# Ancillary SecYEG translocon subunit (PP_0855), Pseudomonas putida

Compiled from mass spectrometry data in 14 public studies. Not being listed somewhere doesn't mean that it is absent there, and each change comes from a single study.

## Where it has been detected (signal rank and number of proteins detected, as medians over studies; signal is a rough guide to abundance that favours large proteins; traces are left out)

- cultured cells: #680 of 2000 (14 studies, middle half 550 to 800)

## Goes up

- engineered Pseudomonas putida KT2440 strain grown in M9 minimal medium | L-malate added to D-alanine vs D-alanine alone | 1.5-fold (n=3)
- Pseudomonas putida KT2440 strain HGL0500 cultured in M9 glucose medium | isoprenol vs no isoprenol | 1.6-fold (n=3)
- Pseudomonas putida KT2440 wild-type cells carrying plasmid pTE518 | 0.5 g/L isoprenol vs glucose | 1.7-fold (n=2)
- Pseudomonas putida KT2440 wild-type cells carrying plasmid pTE518 | 2 g/L isoprenol vs glucose | 1.6-fold (n=2)
- Pseudomonas putida KT2440 isoprenol-producing CRISPRi strains | CRISPRi of PP_0812, PP_0815 vs control strain | 1.9-fold (n=3)

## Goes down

- Pseudomonas putida KT2440 engineered strain 2595 | 48 h vs 8 h in deepwell plates | 1.6-fold (n=3)
- Pseudomonas putida KT2440 engineered strain 2595 | 24 h vs 8 h in tubes | 1.8-fold (n=3)
- Pseudomonas putida KT2440 engineered strain 2595 | 48 h vs 8 h in tubes | 3.5-fold (n=3)